== Arabidopsis thaliana At4g10320 (Isoleucine--tRNA ligase, cytoplasmic) ==

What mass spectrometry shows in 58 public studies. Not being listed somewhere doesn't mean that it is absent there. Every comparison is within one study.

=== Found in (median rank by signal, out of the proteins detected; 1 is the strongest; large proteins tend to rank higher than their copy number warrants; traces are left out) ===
- cell suspension culture	#260 of 4800 (1 study)
- root	#610 of 5700 (6 studies, 320 to 1000)
- leaf epidermis (Arabidopsis thaliana with Fusarium graminearum)	#480 of 3600 (1 study)
- embryo	#360 of 1900 (1 study)
- leaf epidermis	#520 of 3700 (1 study)
- cultured cells	#560 of 3500 (3 studies, 260 to 600)
- mature pollen	#610 of 3700 (1 study)
- seedling	#800 of 4300 (17 studies, middle half 610 to 1100)
- whole plant	#880 of 4600 (5 studies, 680 to 2100)
- seed	#1200 of 7800 (1 study)
- shoot	#1000 of 4400 (5 studies, 670 to 1600)
- leaf	#1000 of 2900 (10 studies, middle half 890 to 1400)
- rosette	#1200 of 3100 (4 studies, 690 to 1400)
- seedling (Arabidopsis thaliana with Actinacidiphila cocklensis)	#1200 of 2400 (1 study)
- dry seed	#1400 of 2800 (1 study)
- seedling (Arabidopsis thaliana with Actinacidiphila bryophytorum)	#1300 of 2400 (1 study)

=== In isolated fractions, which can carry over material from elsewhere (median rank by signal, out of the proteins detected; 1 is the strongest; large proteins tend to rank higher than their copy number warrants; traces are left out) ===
- cell suspension culture, soluble fraction	#490 of 6000 (1 study)
- cotyledon, soluble fraction	#270 of 1800 (1 study)
- seed, monosomes	#780 of 6300 (1 study)
- inflorescence, nuclei-enriched extract	#700 of 3200 (1 study)
- cultured cells, clathrin-coated vesicles	#780 of 3400 (1 study)
- seed, polysomes	#1100 of 5300 (1 study)

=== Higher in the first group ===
- rosette leaves of hydroponically grown Arabidopsis thaliana Col-0 plants; iron deficiency vs control: 2.5x (n=4)
- leaves of 28-day-old Arabidopsis thaliana plants; pNHP1 line vs wild type: 1.5x (n=3)
- seeds of Arabidopsis thaliana accession Col-0; imbibed (48 h) vs freshly harvested seeds, polysomal fraction: 4.8x (n=3)

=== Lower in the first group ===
- Arabidopsis thaliana Col-0 plants; carbon starvation vs control with carbon: 2x (n=4)
- Arabidopsis thaliana Col-0 plants; nitrogen starvation vs control with nitrogen: 3.1x (n=4)
- Arabidopsis thaliana plants; nitrogen starvation vs control with nitrogen, in atg5 knockout: 2.6x (n=4)
- Arabidopsis thaliana plants; nitrogen starvation vs control with nitrogen, in atg7 knockout: 2.8x (n=4); this study has 2 more such comparisons

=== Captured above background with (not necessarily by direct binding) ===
- anti-GFP pull-downs from 5-day-old Arabidopsis thaliana seedlings; TML-AP-2μ-linker-GFP pull-down vs Col-0 control pull-down: 2.2x (n=3)